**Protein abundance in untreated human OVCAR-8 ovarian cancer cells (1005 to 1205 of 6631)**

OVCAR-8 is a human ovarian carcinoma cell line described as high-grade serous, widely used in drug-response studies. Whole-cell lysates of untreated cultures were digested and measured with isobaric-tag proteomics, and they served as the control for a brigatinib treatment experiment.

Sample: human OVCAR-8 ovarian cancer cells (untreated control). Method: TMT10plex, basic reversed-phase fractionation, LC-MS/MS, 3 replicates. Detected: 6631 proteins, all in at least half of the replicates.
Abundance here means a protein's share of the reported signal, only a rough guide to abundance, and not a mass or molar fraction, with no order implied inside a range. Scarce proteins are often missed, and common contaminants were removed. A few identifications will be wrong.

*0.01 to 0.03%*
• ABCF2 ATP-binding cassette sub-family F member 2
• ABCF3 ATP-binding cassette sub-family F member 3
• ACAT2 Acetyl-CoA acetyltransferase, cytosolic
• ACSL3 Fatty acid CoA ligase Acsl3
• ADAM9 Disintegrin and metalloproteinase domain-containing protein 9
• ADAR Double-stranded RNA-specific adenosine deaminase
• ADNP Activity-dependent neuroprotector homeobox protein
• ADSS1/ADSS2 Adenylosuccinate synthetase isozyme 1
• AFDN Afadin
• AIMP2 Aminoacyl tRNA synthase complex-interacting multifunctional protein 2
• AKR1A1 Aldo-keto reductase family 1 member A1
• ANKLE2 Ankyrin repeat and LEM domain-containing protein 2
• ANXA3 Annexin A3
• AP1B1 AP-1 complex subunit beta-1
• AP1M1/AP1M2 AP-1 complex subunit mu-1
• ASH1L Histone-lysine N-methyltransferase ASH1L
• ATXN2 Ataxin-2
• BCAP31 B-cell receptor-associated protein 31
• BCAS2 Pre-mRNA-splicing factor SPF27
• BTAF1 TATA-binding protein-associated factor 172
• BZW1 eIF5-mimic protein 2
• CAPZB F-actin-capping protein subunit beta
• CBS Cystathionine beta-synthase
• CCDC86 Coiled-coil domain-containing protein 86
• CCDC88A Girdin
• CDK1 Cyclin-dependent kinase 1
• CEP192 Centrosomal protein of 192 kDa
• CERT1 Ceramide transfer protein
• CLTA Clathrin light chain A
• COG2 Conserved oligomeric Golgi complex subunit 2
• COL1A1 Collagen alpha-1(I) chain
• CORO1B Coronin-1B
• CPNE9/CPNE8/CPNE6/… Copine-9
• CRNKL1 Crooked neck-like protein 1
• CSNK2B Casein kinase II subunit beta
• CSTF2 Cleavage stimulation factor subunit 2
• CTNNB1 Catenin beta-1
• CTSD Cathepsin D
• CTTNBP2NL CTTNBP2 N-terminal-like protein
• CYFIP1 Cytoplasmic FMR1-interacting protein 1
• DDX39A ATP-dependent RNA helicase DDX39A
• DDX42 ATP-dependent RNA helicase DDX42
• DIDO1 Death-inducer obliterator 1
• DNAJA2 DnaJ homolog subfamily A member 2
• DNAJB1 DnaJ homolog subfamily B member 1
• DNAJB4 DnaJ homolog subfamily B member 4
• DNMBP Dynamin-binding protein
• DSTN Destrin
• EGLN1/EGLN3 Egl nine homolog 1
• EHD4 EH domain-containing protein 4
• EIF1B Eukaryotic translation initiation factor 1b
• EIF3F Eukaryotic translation initiation factor 3 subunit F
• EIF4G3 Eukaryotic translation initiation factor 4 gamma 3
• EIF5 Eukaryotic translation initiation factor 5
• EMC1 ER membrane protein complex subunit 1
• EML4 Echinoderm microtubule-associated protein-like 4
• EPS8L2 Epidermal growth factor receptor kinase substrate 8-like protein 2
• ERCC6L DNA excision repair protein ERCC-6-like
• ERH Enhancer of rudimentary homolog
• ERO1B/ERO1A ERO1-like protein beta
• EXOSC7 Exosome complex component RRP42
• FAF1 FAS-associated factor 1
• FAF2 FAS-associated factor 2
• FIP1L1 Pre-mRNA 3'-end-processing factor FIP1
• FKBP15 FK506-binding protein 15
• FKBP1B/FKBP1A Peptidyl-prolyl cis-trans isomerase FKBP1B
• G3BP2 Ras GTPase-activating protein-binding protein 2
• G6PD Glucose-6-phosphate 1-dehydrogenase
• GATAD2A Transcriptional repressor p66-alpha
• GFM1 Elongation factor G, mitochondrial
• GIGYF2 GRB10-interacting GYF protein 2
• GLUD1 Glutamate dehydrogenase 1, mitochondrial
• GNL3 Guanine nucleotide-binding protein-like 3
• GNS N-acetylglucosamine-6-sulfatase
• GSK3B Glycogen synthase kinase-3 beta
• H1-3 Histone H1.3
• HBS1L HBS1-like protein
• HDAC2 Histone deacetylase 2
• HLTF Helicase-like transcription factor
• HMGN3 High mobility group nucleosome-binding domain-containing protein 3
• HTATSF1 17S U2 SnRNP complex component HTATSF1
• IARS2 Isoleucine--tRNA ligase, mitochondrial
• ICAM1 Intercellular adhesion molecule 1
• IDH2 Isocitrate dehydrogenase [NADP], mitochondrial
• IMPA1 Inositol monophosphatase 1
• ITPA Inosine triphosphate pyrophosphatase
• KDM2A Lysine-specific demethylase 2A
• KIF1B/KIF1A Kinesin-like protein KIF1B
• KRI1 Protein KRI1 homolog
• LARP4B La-related protein 4B
• LARP7 La-related protein 7
• LRRC40 Leucine-rich repeat-containing protein 40
• METAP1 Methionine aminopeptidase 1
• MLEC Malectin
• MRC2 C-type mannose receptor 2
• MRPS22 Small ribosomal subunit protein mS22
• MRPS5 Small ribosomal subunit protein uS5m
• MTA2 Metastasis-associated protein MTA2
• MTR Methionine synthase
• MYO9B Unconventional myosin-IXb
• NCAPH Condensin complex subunit 2
• NDUFS1 NADH-ubiquinone oxidoreductase 75 kDa subunit, mitochondrial
• NIBAN2 Protein Niban 2
• NLN Neurolysin, mitochondrial
• NNT NAD(P) transhydrogenase, mitochondrial
• NOC3L Nucleolar complex protein 3 homolog
• NOTCH2/NOTCH2NLA/NOTCH2NLB/… Neurogenic locus notch homolog protein 2
• NRAS GTPase NRas
• NT5C2 Cytosolic purine 5'-nucleotidase
• NUFIP2 FMR1-interacting protein NUFIP2
• NUP107 Nuclear pore complex protein Nup107
• NUP188 Nucleoporin NUP188
• OXSR1 Serine/threonine-protein kinase OSR1
• PABPC4L/PABPC4 Polyadenylate-binding protein 4-like
• PAFAH1B1 Platelet-activating factor acetylhydrolase IB subunit beta
• PALM2AKAP2 PALM2-AKAP2 fusion protein
• PARD3 Partitioning defective 3 homolog
• PDE12 2',5'-phosphodiesterase 12
• PDE2A/ACO1 cGMP-dependent 3',5'-cyclic phosphodiesterase
• PEPD Xaa-Pro dipeptidase
• PGD 6-phosphogluconate dehydrogenase, decarboxylating
• PGM3 Phosphoacetylglucosamine mutase
• PHF5A PHD finger-like domain-containing protein 5A
• PHIP/BRWD3 PH-interacting protein
• PITPNA Phosphatidylinositol transfer protein alpha isoform
• PLOD1 Procollagen-lysine,2-oxoglutarate 5-dioxygenase 1
• PLOD3 Multifunctional procollagen lysine hydroxylase and glycosyltransferase LH3
• PMPCA Mitochondrial-processing peptidase subunit alpha
• POLA1 DNA polymerase alpha catalytic subunit
• PPIF Peptidyl-prolyl cis-trans isomerase F, mitochondrial
• PPP1CB Serine/threonine-protein phosphatase PP1-beta catalytic subunit
• PPP4R1 Serine/threonine-protein phosphatase 4 regulatory subunit 1
• PPWD1 Peptidylprolyl isomerase domain and WD repeat-containing protein 1
• PRDX3 Thioredoxin-dependent peroxide reductase, mitochondrial
• PREP Prolyl endopeptidase
• PRKAA1 5'-AMP-activated protein kinase catalytic subunit alpha-1
• PRPF19 Pre-mRNA-processing factor 19
• PSMB3 Proteasome subunit beta type-3
• PSMD12 26S proteasome non-ATPase regulatory subunit 12
• PTGR1 Prostaglandin reductase 1
• PTPN23 Tyrosine-protein phosphatase non-receptor type 23
• QSOX1 Sulfhydryl oxidase 1
• RAB10 Ras-related protein Rab-10
• RAD23B UV excision repair protein RAD23 homolog B
• RBM22 Pre-mRNA-splicing factor RBM22
• RBM6 RNA-binding protein 6
• RFC1 Replication factor C subunit 1
• RHEB GTP-binding protein Rheb
• RHOQ/RHOJ/CDC42 Rho-related GTP-binding protein RhoQ
• RHPN2/RHPN2P1 Rhophilin-2
• RIF1 Telomere-associated protein RIF1
• RPA3 Replication protein A 14 kDa subunit
• RPL21 Large ribosomal subunit protein eL21
• RPL22 Large ribosomal subunit protein eL22
• RPS13 Small ribosomal subunit protein uS15
• RPS18 Small ribosomal subunit protein uS13
• RPS23 Small ribosomal subunit protein uS12
• RPS9 Small ribosomal subunit protein uS4
• RTCA RNA 3'-terminal phosphate cyclase
• RTF1 RNA polymerase-associated protein RTF1 homolog
• SAE1 SUMO-activating enzyme subunit 1
• SBNO1/SBNO2 Protein strawberry notch homolog 1
• SCYL1 N-terminal kinase-like protein
• SHC4/SHC3/BCAR3 SHC-transforming protein 4
• SLC25A3 Solute carrier family 25 member 3
• SMARCA1 SWI/SNF-related matrix-associated actin-dependent regulator of chromatin subfamily A member 1
• SPDL1 Protein Spindly
• SPTLC1 Serine palmitoyltransferase 1
• SRPRB Signal recognition particle receptor subunit beta
• STK10 Serine/threonine-protein kinase 10
• SUMO2 Small ubiquitin-related modifier 2
• SYMPK Symplekin
• TALDO1 Transaldolase
• TBCB Tubulin-folding cofactor B
• TBCD Tubulin-specific chaperone D
• TBCE Tubulin-specific chaperone E
• TOMM34 Mitochondrial import receptor subunit TOM34
• TOMM70 Mitochondrial import receptor subunit TOM70
• TOR1AIP2 Torsin-1A-interacting protein 2
• TPM4/CCDC57 Tropomyosin alpha-4 chain
• TRIP12 E3 ubiquitin-protein ligase TRIP12
• TRMT112 Multifunctional methyltransferase subunit TRM112-like protein
• TRRAP Transformation/transcription domain-associated protein
• TTK Dual specificity protein kinase TTK
• UBE2M NEDD8-conjugating enzyme Ubc12
• UBE4B Ubiquitin conjugation factor E4 B
• UCHL3 Ubiquitin carboxyl-terminal hydrolase isozyme L3
• UCHL5 Ubiquitin carboxyl-terminal hydrolase isozyme L5
• UHRF1 E3 ubiquitin-protein ligase UHRF1
• UQCRC2 Cytochrome b-c1 complex subunit 2, mitochondrial
• UROD Uroporphyrinogen decarboxylase
• UTP14A/UTP14C U3 small nucleolar RNA-associated protein 14 homolog A
• UTP18 U3 small nucleolar RNA-associated protein 18 homolog
• WARS1 Tryptophan--tRNA ligase, cytoplasmic
• WASHC2C WASH complex subunit 2C
• WBP11 WW domain-binding protein 11
• WDR3 WD repeat-containing protein 3
• XPO7 Exportin-7
• YLPM1/N4BP2L1/N4BP2L2 YLP motif-containing protein 1
• ZC3H18 Zinc finger CCCH domain-containing protein 18
• ZW10 Centromere/kinetochore protein zw10 homolog